== Plasmodium falciparum PF3D7_1117300, Uncharacterized protein [Q8IIJ4] ==

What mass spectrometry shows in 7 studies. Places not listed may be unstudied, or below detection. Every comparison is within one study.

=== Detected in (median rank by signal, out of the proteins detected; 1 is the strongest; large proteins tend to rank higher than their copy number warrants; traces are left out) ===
gametocytes | rank 99 of 4300 (1 study)
cultured cells | rank 160 of 3500 (3 studies, 160 to 420)
stage V gametocytes | rank 280 of 2300 (1 study)
cultured cells (Plasmodium falciparum with Homo sapiens) | rank 330 of 2500 (1 study)
asexual blood stage (Plasmodium falciparum with Homo sapiens) | rank 570 of 5900 (1 study)

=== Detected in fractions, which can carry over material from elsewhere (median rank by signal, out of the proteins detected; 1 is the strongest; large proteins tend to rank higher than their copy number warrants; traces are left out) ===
gametocytes, 35-45% sucrose fraction | rank 81 of 1700 (1 study)
gametocytes, 45-60% sucrose fraction | rank 84 of 1700 (1 study)
gametocytes, 25-35% sucrose fraction | rank 150 of 1600 (1 study)